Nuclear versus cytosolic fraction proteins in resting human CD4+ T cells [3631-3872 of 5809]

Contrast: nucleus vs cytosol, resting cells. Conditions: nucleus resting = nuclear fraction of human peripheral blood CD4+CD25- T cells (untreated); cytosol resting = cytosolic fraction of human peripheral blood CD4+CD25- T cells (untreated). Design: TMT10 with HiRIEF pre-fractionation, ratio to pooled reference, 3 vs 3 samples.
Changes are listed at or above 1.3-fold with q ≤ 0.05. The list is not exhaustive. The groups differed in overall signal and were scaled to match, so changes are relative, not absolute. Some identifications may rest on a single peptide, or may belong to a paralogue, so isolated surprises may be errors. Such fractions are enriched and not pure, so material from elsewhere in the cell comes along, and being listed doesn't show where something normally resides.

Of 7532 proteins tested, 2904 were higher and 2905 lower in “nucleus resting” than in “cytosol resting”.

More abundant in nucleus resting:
symbol,protein name,fold change,q
VWA8,von Willebrand factor A domain-containing protein 8,2.2x,0.002
ITPR1,"Inositol 1,4,5-trisphosphate-gated calcium channel ITPR1",2.2x,0.002
STARD3NL,STARD3 N-terminal like,2.2x,0.003
FUT4,"Alpha-(1,3)-fucosyltransferase 4",2.2x,0.02
EP300,Histone acetyltransferase p300,2.2x,0.002
BNIP3,BCL2/adenovirus E1B 19kDa interacting protein 3,2.2x,0.003
MIPEP,Mitochondrial intermediate peptidase,2.2x,0.005
ECI2,enoyl-CoA delta isomerase 2,2.2x,0.004
MRPS26,Small ribosomal subunit protein mS26,2.2x,0.002
SRPRB,Signal recognition particle receptor subunit beta,2.2x,0.01
TMEM175,Endosomal/lysosomal proton channel TMEM175,2.2x,0.005
UQCRH,"Cytochrome b-c1 complex subunit 6, mitochondrial",2.2x,0.002
TXN2,"Thioredoxin, mitochondrial",2.2x,0.003
PIGU,GPI-anchor transamidase component PIGU,2.2x,0.01
FLOT1,Flotillin-1,2.2x,0.003
CANX,Calnexin,2.2x,0.003
TMEM43,Transmembrane protein 43,2.2x,0.002
NDUFS7,NADH:ubiquinone oxidoreductase core subunit S7,2.2x,0.003
HSDL1,Inactive hydroxysteroid dehydrogenase-like protein 1,2.2x,0.003
MCUB,"Calcium uniporter regulatory subunit MCUb, mitochondrial",2.2x,0.003
NELFCD,negative elongation factor complex member C/D,2.2x,0.002
PDE3B,"cGMP-inhibited 3',5'-cyclic phosphodiesterase 3B",2.2x,0.003
RABL3,Rab-like protein 3,2.2x,0.005
EFHD1,EF-hand domain-containing protein D1,2.2x,0.008
DPM1,Dolichol-phosphate mannosyltransferase subunit 1,2.2x,0.002
ZMYM1,Zinc finger MYM-type protein 1,2.2x,0.007
NDUFAF1,"Complex I intermediate-associated protein 30, mitochondrial",2.2x,0.004
OS9,Protein OS-9,2.2x,0.01
RUNX2,runt related transcription factor 2,2.2x,0.01
ZNF460,Zinc finger protein 460,2.2x,0.04
ZNF337,Zinc finger protein 337,2.2x,0.01
ATP5PD,"ATP synthase peripheral stalk subunit d, mitochondrial",2.2x,0.003
ACTR5,Actin-related protein 5,2.2x,0.02
LDLR,Low-density lipoprotein receptor,2.1x,0.03
DBN1,Drebrin,2.1x,0.01
ST6GAL1,"Beta-galactoside alpha-2,6-sialyltransferase 1",2.1x,0.002
EMC10,ER membrane protein complex subunit 10,2.1x,0.003
SLC35C1,GDP-fucose transporter 1,2.1x,0.004
EPB41,Protein 4.1,2.1x,0.001
MRPL42,mitochondrial ribosomal protein L42,2.1x,0.002
DARS2,"aspartyl-tRNA synthetase 2, mitochondrial",2.1x,0.003
NDUFA6,NADH:ubiquinone oxidoreductase subunit A6,2.1x,0.003
S100A14,Protein S100-A14,2.1x,0.01
MRPL17,Large ribosomal subunit protein bL17m,2.1x,0.002
KAT8,Histone acetyltransferase KAT8,2.1x,0.008
ECH1,"Delta(3,5)-Delta(2,4)-dienoyl-CoA isomerase, mitochondrial",2.1x,0.003
PPA2,pyrophosphatase (inorganic) 2,2.1x,0.007
CCDC167,Coiled-coil domain-containing protein 167,2.1x,0.01
DMAC1,Distal membrane-arm assembly complex protein 1,2.1x,0.01
GNL2,Nucleolar GTP-binding protein 2,2.1x,0.003
ZFP41,Zinc finger protein 41 homolog,2.1x,0.02
NOP53,Ribosome biogenesis protein NOP53,2.1x,0.004
ANO8,Anoctamin-8,2.1x,0.006
MRPL9,Large ribosomal subunit protein bL9m,2.1x,0.004
ELK3,ETS domain-containing protein Elk-3,2.1x,0.007
RFTN1,Raftlin,2.1x,0.004
CSNK1G3,Casein kinase I isoform gamma-3,2.1x,0.009
DOCK11,dedicator of cytokinesis 11,2.1x,0.003
MRPS22,mitochondrial ribosomal protein S22,2.1x,0.003
EXOSC8,Exosome complex component RRP43,2.1x,0.002
MTHFD1L,methylenetetrahydrofolate dehydrogenase (NADP+ dependent) 1-like,2.1x,0.004
ALG11,"GDP-Man:Man(3)GlcNAc(2)-PP-Dol alpha-1,2-mannosyltransferase",2.1x,0.003
CISD2,CDGSH iron-sulfur domain-containing protein 2,2.1x,0.003
USE1,Vesicle transport protein USE1,2.1x,0.02
CLEC2D,C-type lectin domain family 2 member D,2.1x,0.02
SIPA1L3,Signal-induced proliferation-associated 1-like protein 3,2.1x,0.05
CEP57,centrosomal protein 57,2.1x,0.03
MCCC1,"Methylcrotonoyl-CoA carboxylase subunit alpha, mitochondrial",2.1x,0.003
ODF2,Outer dense fiber protein 2,2.1x,0.03
NDUFA10,"NADH dehydrogenase [ubiquinone] 1 alpha subcomplex subunit 10, mitochondrial",2.1x,0.003
RMDN2,Regulator of microtubule dynamics protein 2,2.1x,0.009
GPATCH8,G patch domain-containing protein 8,2.1x,0.002
DAAM1,Disheveled-associated activator of morphogenesis 1,2.1x,0.002
NSDHL,"Sterol-4-alpha-carboxylate 3-dehydrogenase, decarboxylating",2.1x,0.004
CYB5R3,cytochrome b5 reductase 3,2.1x,0.003
ZC3H4,Zinc finger CCCH domain-containing protein 4,2.1x,0.002
NIFK,MKI67 FHA domain-interacting nucleolar phosphoprotein,2.1x,0.01
MRPL20,Large ribosomal subunit protein bL20m,2.1x,0.003
SLC25A24,Mitochondrial adenyl nucleotide antiporter SLC25A24,2.1x,0.004
MRPL15,Large ribosomal subunit protein uL15m,2.1x,0.002
MCU,"Calcium uniporter protein, mitochondrial",2.1x,0.003
RAB29,Ras-related protein Rab-7L1,2.1x,0.003
PDHX,pyruvate dehydrogenase complex component X,2.1x,0.002
GPR89A,Golgi pH regulator A,2.1x,0.003
MRPS15,Small ribosomal subunit protein uS15m,2.1x,0.004
C3,Complement C3,2.1x,0.009
ATP5PO,"ATP synthase peripheral stalk subunit OSCP, mitochondrial",2.1x,0.003
COQ8B,"Atypical kinase COQ8B, mitochondrial",2.1x,0.003
MGAT4B,"Alpha-1,3-mannosyl-glycoprotein 4-beta-N-acetylglucosaminyltransferase B",2.1x,0.02
FAM162A,family with sequence similarity 162 member A,2.1x,0.007
MNAT1,CDK-activating kinase assembly factor MAT1,2.1x,0.004
MAN1B1,"Endoplasmic reticulum mannosyl-oligosaccharide 1,2-alpha-mannosidase",2.1x,0.002
MPHOSPH6,M-phase phosphoprotein 6,2.1x,0.005
C8orf82,UPF0598 protein C8orf82,2.1x,0.005
SLFN5,Schlafen family member 5,2.1x,0.003
DERL2,Derlin-2,2.1x,0.03
MGAT5,"Alpha-1,6-mannosylglycoprotein 6-beta-N-acetylglucosaminyltransferase A",2.1x,0.04
TCEANC2,Transcription elongation factor A N-terminal and central domain-containing protein 2,2.1x,0.009
HSD17B8,(3R)-3-hydroxyacyl-CoA dehydrogenase,2.1x,0.004
RDH14,Retinol dehydrogenase 14,2.1x,0.002
NDUFS1,"NADH-ubiquinone oxidoreductase 75 kDa subunit, mitochondrial",2.1x,0.003
CHCHD3,MICOS complex subunit MIC19,2.1x,0.002
ACOX1,Peroxisomal acyl-coenzyme A oxidase 1,2.1x,0.003
FOXRED1,FAD dependent oxidoreductase domain containing 1,2.1x,0.005
CHCHD5,Coiled-coil-helix-coiled-coil-helix domain-containing protein 5,2.1x,0.03
SAMM50,Sorting and assembly machinery component 50 homolog,2.1x,0.002
P2RY8,S-geranylgeranyl-glutathione receptor P2RY8,2.1x,0.003
NDUFS6,"NADH dehydrogenase [ubiquinone] iron-sulfur protein 6, mitochondrial",2.1x,0.006
EDEM3,ER degradation enhancing alpha-mannosidase like protein 3,2.1x,0.02
YIPF4,Yip1 domain family member 4,2.1x,0.007
ITFG1,T-cell immunomodulatory protein,2.1x,0.004
AFG3L2,Mitochondrial inner membrane m-AAA protease component AFG3L2,2.1x,0.003
PPM1K,"protein phosphatase, Mg2+/Mn2+ dependent 1K",2.1x,0.003
BOLA3,BolA-like protein 3,2.1x,0.02
POLRMT,"DNA-directed RNA polymerase, mitochondrial",2.1x,0.003
HERPUD2,Homocysteine-responsive endoplasmic reticulum-resident ubiquitin-like domain member 2 protein,2.1x,0.009
MTCH2,Mitochondrial carrier homolog 2,2.1x,0.008
VAMP3,Vesicle-associated membrane protein 3,2.1x,0.004
TIMM10,Mitochondrial import inner membrane translocase subunit Tim10,2.1x,0.003
BNIP3L,BCL2/adenovirus E1B 19 kDa protein-interacting protein 3-like,2.1x,0.003
TAP2,"transporter 2, ATP-binding cassette, sub-family B (MDR/TAP)",2.1x,0.006

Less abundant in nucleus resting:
gene name,name,fold change,q
GPN3,GPN-loop GTPase 3,2.7x,0.001
GYG1,Glycogenin-1,2.7x,0.004
QTRT2,Queuine tRNA-ribosyltransferase accessory subunit 2,2.7x,0.001
DIS3L,DIS3-like exonuclease 1,2.7x,0.0005
FKBP4,Peptidyl-prolyl cis-trans isomerase FKBP4,2.7x,0.001
DCTN6,Dynactin subunit 6,2.7x,0.0009
RABIF,Guanine nucleotide exchange factor MSS4,2.7x,0.005
GPRASP1,G-protein coupled receptor-associated sorting protein 1,2.7x,0.002
ARPC4,Actin-related protein 2/3 complex subunit 4,2.7x,0.002
BLOC1S6,Biogenesis of lysosome-related organelles complex 1 subunit 6,2.7x,0.0005
ANKRD13A,Ankyrin repeat domain-containing protein 13A,2.7x,0.0005
ACTR1A,Alpha-centractin,2.7x,0.002
CCS,copper chaperone for superoxide dismutase,2.7x,0.001
ENSP00000479068.1,Tyrosine-protein kinase SgK223,2.7x,0.0006
CAPZA1,F-actin-capping protein subunit alpha-1,2.7x,0.001
FADD,FAS-associated death domain protein,2.7x,0.003
ZFYVE28,Lateral signaling target protein 2 homolog,2.7x,0.001
OTUD4,OTU domain-containing protein 4,2.7x,0.0006
ARHGAP5,Rho GTPase-activating protein 5,2.7x,0.002
RPL32,ribosomal protein L32,2.7x,0.0006
GIT1,ARF GTPase-activating protein GIT1,2.7x,0.0006
RPS5,ribosomal protein S5,2.7x,0.0009
NEMF,Ribosome quality control complex subunit NEMF,2.7x,0.001
AMPD2,AMP deaminase 2,2.7x,0.0007
SCYL1,SCY1 like pseudokinase 1,2.7x,0.003
RPS16,Small ribosomal subunit protein uS9,2.7x,0.0007
ASCC3,Activating signal cointegrator 1 complex subunit 3,2.7x,0.0006
CLIP1,CAP-Gly domain-containing linker protein 1,2.7x,0.0008
AVEN,Cell death regulator Aven,2.7x,0.004
FHOD1,FH1/FH2 domain-containing protein 1,2.7x,0.0007
KIF21A,Kinesin-like protein KIF21A,2.7x,0.002
ARHGAP30,Rho GTPase-activating protein 30,2.7x,0.0006
MAP3K1,Mitogen-activated protein kinase kinase kinase 1,2.7x,0.001
FAM114A2,Protein FAM114A2,2.7x,0.0007
TJAP1,Tight junction-associated protein 1,2.7x,0.0007
BTG1,"B-cell translocation gene 1, anti-proliferative",2.7x,0.003
MTMR3,"Phosphatidylinositol-3,5-bisphosphate 3-phosphatase MTMR3",2.7x,0.0008
GON7,EKC/KEOPS complex subunit GON7,2.7x,0.0006
KIF13B,Kinesin-like protein KIF13B,2.7x,0.0006
RPS27,ribosomal protein S27,2.7x,0.0007
PRPS1,Ribose-phosphate pyrophosphokinase 1,2.7x,0.0009
UBE2I,SUMO-conjugating enzyme UBC9,2.7x,0.0007
EXOC3,Exocyst complex component 3,2.7x,0.0007
PLBD2,Putative phospholipase B-like 2,2.7x,0.0006
PSMA7,Proteasome subunit alpha type-7,2.7x,0.0007
PHKB,Phosphorylase b kinase regulatory subunit beta,2.7x,0.002
CTSD,cathepsin D,2.7x,0.0006
SKAP2,Src kinase-associated phosphoprotein 2,2.7x,0.001
DIP2B,Disco-interacting protein 2 homolog B,2.7x,0.0006
SDCBP,Syntenin-1,2.7x,0.0006
PTP4A2,Protein tyrosine phosphatase type IVA 2,2.7x,0.0008
RPS24,ribosomal protein S24,2.7x,0.001
MYO18A,myosin XVIIIA,2.7x,0.001
C2orf76,UPF0538 protein C2orf76,2.7x,0.02
CALM1,"calmodulin 1 (phosphorylase kinase, delta)",2.7x,0.0008
EEF1D,Elongation factor 1-delta,2.7x,0.0007
EXOC6,Exocyst complex component 6,2.7x,0.0007
N4BP2,NEDD4-binding protein 2,2.7x,0.002
CC2D1B,Coiled-coil and C2 domain-containing protein 1B,2.7x,0.0005
AZI2,5-azacytidine-induced protein 2,2.7x,0.003
KYAT1,Kynurenine--oxoglutarate transaminase 1,2.7x,0.003
CSAD,Cysteine sulfinic acid decarboxylase,2.7x,0.03
SYNJ1,synaptojanin 1,2.7x,0.0009
CLNS1A,Methylosome subunit pICln,2.7x,0.001
COPA,Coatomer subunit alpha,2.7x,0.0007
CCDC186,Coiled-coil domain-containing protein 186,2.7x,0.0006
COPS7B,COP9 signalosome complex subunit 7b,2.7x,0.0008
TOM1,Target of Myb1 membrane trafficking protein,2.7x,0.0009
UBE2A,ubiquitin conjugating enzyme E2 A,2.7x,0.002
ADPRS,ADP-ribosylhydrolase ARH3,2.7x,0.0006
RNASEH2A,Ribonuclease H2 subunit A,2.7x,0.001
LANCL1,Glutathione S-transferase LANCL1,2.7x,0.0009
PRKAR1B,cAMP-dependent protein kinase type I-beta regulatory subunit,2.7x,0.0008
PIP4K2C,Phosphatidylinositol 5-phosphate 4-kinase type-2 gamma,2.7x,0.0007
NKIRAS2,NFKB inhibitor interacting Ras like 2,2.6x,0.0009
CLEC16A,Protein CLEC16A,2.6x,0.005
PJA2,E3 ubiquitin-protein ligase Praja-2,2.6x,0.01
UNC13D,Protein unc-13 homolog D,2.6x,0.001
RWDD3,RWD domain-containing protein 3,2.6x,0.005
SFN,14-3-3 protein sigma,2.6x,0.008
VPS52,Vacuolar protein sorting-associated protein 52 homolog,2.6x,0.001
ARF4,ADP-ribosylation factor 4,2.6x,0.005
PIK3C3,Phosphatidylinositol 3-kinase catalytic subunit type 3,2.6x,0.001
KHNYN,Protein KHNYN,2.6x,0.0006
GGA2,ADP-ribosylation factor-binding protein GGA2,2.6x,0.004
HABP4,Intracellular hyaluronan-binding protein 4,2.6x,0.0007
MAN2B1,Lysosomal alpha-mannosidase,2.6x,0.0008
PCBD1,Pterin-4-alpha-carbinolamine dehydratase,2.6x,0.002
NAPB,Beta-soluble NSF attachment protein,2.6x,0.02
RAB3GAP2,Rab3 GTPase-activating protein non-catalytic subunit,2.6x,0.0007
RPAP3,RNA polymerase II-associated protein 3,2.6x,0.0007
TYW5,tRNA wybutosine-synthesizing protein 5,2.6x,0.009
RIPK3,Receptor-interacting serine/threonine-protein kinase 3,2.6x,0.005
FYB,FYN binding protein,2.6x,0.0007
EXOC4,Exocyst complex component 4,2.6x,0.0008
AP1B1,adaptor related protein complex 1 beta 1 subunit,2.6x,0.001
IDI1,Isopentenyl-diphosphate Delta-isomerase 1,2.6x,0.006
ENOSF1,enolase superfamily member 1,2.6x,0.002
PSMB8,Proteasome subunit beta type-8,2.6x,0.0007
MAP4K1,mitogen-activated protein kinase kinase kinase kinase 1,2.6x,0.0008
LIMD1,LIM domain-containing protein 1,2.6x,0.0006
COPS6,COP9 signalosome subunit 6,2.6x,0.0006
OSGEP,tRNA N6-adenosine threonylcarbamoyltransferase,2.6x,0.001
HIP1R,Huntingtin-interacting protein 1-related protein,2.6x,0.0006
TOM1L2,TOM1-like protein 2,2.6x,0.006
COG5,component of oligomeric golgi complex 5,2.6x,0.0009
PASK,PAS domain-containing serine/threonine-protein kinase,2.6x,0.002
COPE,Coatomer subunit epsilon,2.6x,0.002
MAST3,Microtubule-associated serine/threonine-protein kinase 3,2.6x,0.003
ITSN2,Intersectin-2,2.6x,0.0007
GMIP,GEM-interacting protein,2.6x,0.0007
UBE2V2,Ubiquitin-conjugating enzyme E2 variant 2,2.6x,0.002
MAST4,Microtubule-associated serine/threonine-protein kinase 4,2.6x,0.001
PDE4DIP,Myomegalin,2.6x,0.001
KLHDC4,Kelch domain-containing protein 4,2.6x,0.02
TPM2,tropomyosin 2 (beta),2.6x,0.01
NAA35,"N-alpha-acetyltransferase 35, NatC auxiliary subunit",2.6x,0.001
LIG1,DNA ligase 1,2.6x,0.02
HSPBAP1,HSPB1-associated protein 1,2.6x,0.009
COPS2,COP9 signalosome complex subunit 2,2.6x,0.003
GRAP,GRB2-related adapter protein,2.6x,0.001